## Proteins in untreated human HCC827 lung adenocarcinoma cells (1 to 240 of 961)

HCC827 is a human lung adenocarcinoma cell line that carries an activating deletion in exon 19 of EGFR and depends on EGFR signalling for growth. These untreated cells were the control in a study of how the EGFR tyrosine kinase inhibitors erlotinib and gefitinib lower the levels of proteins that EGFR stabilises. Whole-cell lysate was run briefly into a gel, digested with trypsin and analysed by label-free LC-MS/MS.

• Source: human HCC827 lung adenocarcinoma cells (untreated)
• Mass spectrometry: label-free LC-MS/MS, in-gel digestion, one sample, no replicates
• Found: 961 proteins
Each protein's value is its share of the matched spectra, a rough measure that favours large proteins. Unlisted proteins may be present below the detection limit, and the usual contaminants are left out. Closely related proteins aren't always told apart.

GAPDH [P04406]: 25000 ppm; HSPD1 [P10809]: 16000 ppm; ENO1 [P06733]: 14000 ppm; PGK1 [P00558]: 13000 ppm; EEF2 [P13639]: 7600 ppm; FLNA [P21333]: 7600 ppm; ACTB [P60709]: 7500 ppm; MYH9 [P35579]: 5600 ppm; ANXA2 [P07355]: 5400 ppm.
LDHA [P00338]: 5000 ppm; PKM [P14618]: 4900 ppm; HSPA5 [P11021]: 4500 ppm; TPI1 [P60174]: 4400 ppm; LRPPRC [P42704]: 4400 ppm; ANXA1 [P04083]: 4300 ppm; CCT2 [P78371]: 4000 ppm; FASN [P49327]: 3900 ppm; P4HB [P07237]: 3900 ppm.
HSP90B1 [P14625]: 3800 ppm; ACLY [P53396]: 3700 ppm; PDIA4 [P13667]: 3500 ppm; ATP5F1A [P25705]: 3400 ppm; CCT6A [P40227]: 3400 ppm; ATP5F1B [P06576]: 3400 ppm; ALDOA [P04075]: 3400 ppm; MSN [P26038]: 3300 ppm; GANAB [Q14697]: 3300 ppm.
YWHAE [P62258]: 3300 ppm; NCL [P19338]: 3300 ppm; PRKDC [P78527]: 3200 ppm; VCL [P18206]: 3200 ppm; HSPA8 [P11142]: 3100 ppm; TUBA1A [Q71U36]: 3100 ppm; LDHB [P07195]: 3100 ppm; EZR [P15311]: 3100 ppm; CTNNA1 [P35221]: 3100 ppm.
CAND1 [Q86VP6]: 3000 ppm; ACTN4 [O43707]: 3000 ppm; GPI [P06744]: 3000 ppm; GCN1 [Q92616]: 2900 ppm; PDIA3 [P30101]: 2900 ppm; XRCC6 [P12956]: 2800 ppm; TUBB2A [Q13885]: 2800 ppm; HSP90AA1 [P07900]: 2800 ppm; UGDH [O60701]: 2700 ppm.
TKT [P29401]: 2700 ppm; ASPH [Q12797]: 2600 ppm; TLN1 [Q9Y490]: 2600 ppm; VCP [P55072]: 2600 ppm; HNRNPM [P52272]: 2600 ppm; FLNB [O75369]: 2500 ppm; PYGB [P11216]: 2500 ppm; LCP1 [P13796]: 2500 ppm; CCT8 [P50990]: 2500 ppm.
EIF3A [Q14152]: 2500 ppm; STIP1 [P31948]: 2400 ppm; CCT3 [P49368]: 2400 ppm; HSPB1 [P04792]: 2400 ppm; LMNA [P02545]: 2400 ppm; KPNB1 [Q14974]: 2400 ppm; ACTN1 [P12814]: 2400 ppm; PPP2R1A [P30153]: 2400 ppm; EPRS1 [P07814]: 2300 ppm.
FLNC [Q14315]: 2200 ppm; EIF4A1 [P60842]: 2200 ppm; RPL4 [P36578]: 2200 ppm; HYOU1 [Q9Y4L1]: 2200 ppm; SERBP1 [Q8NC51]: 2200 ppm; AARS1 [P49588]: 2200 ppm; TRIM28 [Q13263]: 2200 ppm; CALR [P27797]: 2200 ppm; PRDX1 [Q06830]: 2100 ppm.
PDIA6 [Q15084]: 2100 ppm; PFN1 [P07737]: 2100 ppm; PGM1 [P36871]: 2100 ppm; NONO [Q15233]: 2100 ppm; PGAM1 [P18669]: 2100 ppm; UBA1 [P22314]: 2100 ppm; MTHFD1 [P11586]: 2100 ppm; TXNRD1 [Q16881]: 2100 ppm; CCT7 [Q99832]: 2100 ppm.
HSPA9 [P38646]: 2100 ppm; CTNND1 [O60716]: 2100 ppm; SPTBN1 [Q01082]: 2000 ppm; HSP90AB3P [Q58FF7]: 2000 ppm; CCT5 [P48643]: 2000 ppm; PIP4K2C [Q8TBX8]: 2000 ppm; G6PD [P11413]: 2000 ppm; RPS4X [P62701]: 2000 ppm; ACADVL [P49748]: 2000 ppm.
NAMPT [P43490]: 2000 ppm; PABPC1 [P11940]: 2000 ppm; PA2G4 [Q9UQ80]: 1800 ppm; HNRNPK [P61978]: 1800 ppm; PTBP1 [P26599]: 1800 ppm; XRCC5 [P13010]: 1800 ppm; TAGLN2 [P37802]: 1800 ppm; MYOF [Q9NZM1]: 1800 ppm; PYGL [P06737]: 1800 ppm.
YWHAB [P31946]: 1800 ppm; MDH2 [P40926]: 1800 ppm; EIF5A [P63241]: 1800 ppm; NPM1 [P06748]: 1700 ppm; PHB1 [P35232]: 1700 ppm; DDOST [P39656]: 1700 ppm; EGFR [P00533]: 1700 ppm; ATIC [P31939]: 1700 ppm; HSP90AB1 [P08238]: 1600 ppm.
PPIA [P62937]: 1600 ppm; AHCY [P23526]: 1600 ppm; ARF1 [P84077]: 1600 ppm; TUBB3 [Q13509]: 1600 ppm; CKAP4 [Q07065]: 1600 ppm; TUFM [P49411]: 1600 ppm; HNRNPA2B1 [P22626]: 1600 ppm; MYBBP1A [Q9BQG0]: 1600 ppm; RPL7 [P18124]: 1600 ppm.
HSPA4 [P34932]: 1600 ppm; HNRNPU [Q00839]: 1600 ppm; PSMD2 [Q13200]: 1600 ppm; PHB2 [Q99623]: 1600 ppm; EEF1G [P26641]: 1500 ppm; SYNCRIP [O60506]: 1500 ppm; COPG1 [Q9Y678]: 1500 ppm; SQOR [Q9Y6N5]: 1500 ppm; SPTAN1 [Q13813]: 1500 ppm.
CCT4 [P50991]: 1500 ppm; EIF3E [P60228]: 1500 ppm; EEF1A1 [P68104]: 1500 ppm; RPN1 [P04843]: 1500 ppm; MYH10 [P35580]: 1500 ppm; ANXA5 [P08758]: 1500 ppm; P08107: 1500 ppm; IDH1 [O75874]: 1500 ppm; GFPT1 [Q06210]: 1500 ppm.
SLC3A2 [P08195]: 1500 ppm; AK2 [P54819]: 1500 ppm; CSE1L [P55060]: 1500 ppm; NPEPPS [P55786]: 1500 ppm; HADHA [P40939]: 1500 ppm; CAPN2 [P17655]: 1400 ppm; KARS1 [Q15046]: 1400 ppm; LIMA1 [Q9UHB6]: 1400 ppm; ILF3 [Q12906]: 1400 ppm.
SHMT2 [P34897]: 1400 ppm; TARS1 [P26639]: 1400 ppm; PLIN3 [O60664]: 1400 ppm; RPS7 [P62081]: 1400 ppm; EIF3C [Q99613]: 1400 ppm; IMMT [Q16891]: 1400 ppm; RPS3A [P61247]: 1400 ppm; TCP1 [P17987]: 1400 ppm; RPS19 [P39019]: 1400 ppm.
IARS1 [P41252]: 1400 ppm; RPS9 [P46781]: 1400 ppm; RARS1 [P54136]: 1400 ppm; FKBP4 [Q02790]: 1400 ppm; RPL6 [Q02878]: 1400 ppm; SND1 [Q7KZF4]: 1400 ppm; CAPNS1 [P04632]: 1300 ppm; RPS18 [P62269]: 1300 ppm; MVP [Q14764]: 1300 ppm.
RUVBL2 [Q9Y230]: 1300 ppm; RPL19 [P84098]: 1300 ppm; RPS2 [P15880]: 1300 ppm; SOD2 [P04179]: 1300 ppm; CAP1 [Q01518]: 1300 ppm; PNP [P00491]: 1300 ppm; RPL7A [P62424]: 1300 ppm; HDLBP [Q00341]: 1300 ppm; TFRC [P02786]: 1300 ppm.
SFPQ [P23246]: 1300 ppm; GARS1 [P41250]: 1300 ppm; EIF4G1 [Q04637]: 1300 ppm; TRAP1 [Q12931]: 1300 ppm; RPS3 [P23396]: 1300 ppm; ALDH18A1 [P54886]: 1300 ppm; YWHAG [P61981]: 1300 ppm; HSP90AB2P [Q58FF8]: 1300 ppm; PDCD6IP [Q8WUM4]: 1300 ppm.
DDX1 [Q92499]: 1300 ppm; EHD1 [Q9H4M9]: 1300 ppm; TUBB1 [Q9H4B7]: 1300 ppm; RPS15 [P62841]: 1300 ppm; CFL1 [P23528]: 1300 ppm; HSPA1L [P34931]: 1200 ppm; UGP2 [Q16851]: 1200 ppm; NIBAN2 [Q96TA1]: 1200 ppm; PSMC1 [P62191]: 1200 ppm.
CANX [P27824]: 1200 ppm; ECH1 [Q13011]: 1200 ppm; IMPDH2 [P12268]: 1200 ppm; NME1 [P15531]: 1200 ppm; HSPE1 [P61604]: 1200 ppm; PPIB [P23284]: 1200 ppm; XPO1 [O14980]: 1200 ppm; AP1B1 [Q10567]: 1200 ppm; NSUN2 [Q08J23]: 1200 ppm.
RPL23A [P62750]: 1200 ppm; RPL13 [P26373]: 1200 ppm; ANXA3 [P12429]: 1200 ppm; IPO5 [O00410]: 1200 ppm; ERO1A [Q96HE7]: 1200 ppm; LTA4H [P09960]: 1200 ppm; STAT1 [P42224]: 1200 ppm; ALDH1A3 [P47895]: 1200 ppm; EFTUD2 [Q15029]: 1200 ppm.
ILF2 [Q12905]: 1200 ppm; RUVBL1 [Q9Y265]: 1200 ppm; PRDX5 [P30044]: 1100 ppm; PSMD11 [O00231]: 1100 ppm; LPCAT1 [Q8NF37]: 1100 ppm; YWHAZ [P63104]: 1100 ppm; HADHB [P55084]: 1100 ppm; PSMC4 [P43686]: 1100 ppm; SERPINB1 [P30740]: 1100 ppm.
ACAT1 [P24752]: 1100 ppm; RPS15A [P62244]: 1100 ppm; BZW1 [Q7L1Q6]: 1100 ppm; ANXA4 [P09525]: 1100 ppm; DDX5 [P17844]: 1100 ppm; IQGAP1 [P46940]: 1100 ppm; IPO7 [O95373]: 1100 ppm; AIFM1 [O95831]: 1100 ppm; YARS1 [P54577]: 1100 ppm.
DDX17 [Q92841]: 1000 ppm; VDAC1 [P21796]: 1000 ppm; PSAT1 [Q9Y617]: 1000 ppm; RRBP1 [Q9P2E9]: 1000 ppm; DNM1L [O00429]: 1000 ppm; ACSL4 [O60488]: 1000 ppm; HADH [Q16836]: 1000 ppm; SARS1 [P49591]: 1000 ppm; TALDO1 [P37837]: 1000 ppm.
MAP4 [P27816]: 1000 ppm; NUDT21 [O43809]: 1000 ppm; PSMA2 [P25787]: 1000 ppm; ATL3 [Q6DD88]: 1000 ppm; RTCB [Q9Y3I0]: 1000 ppm; SF3B1 [O75533]: 1000 ppm.

Glycolytic enzymes dominate the top of the list (GAPDH, ENO1, PGK1, LDHA, PKM, TPI1), along with mitochondrial and ER chaperones such as HSPD1, HSPA5, HSP90B1 and the protein disulfide-isomerases, as expected for a fast-growing carcinoma line. Cytoskeletal and adhesion proteins including FLNA, MYH9, ANXA2, ANXA1, moesin and ezrin are also prominent. Lipogenic enzymes FASN and ACLY rank fairly high.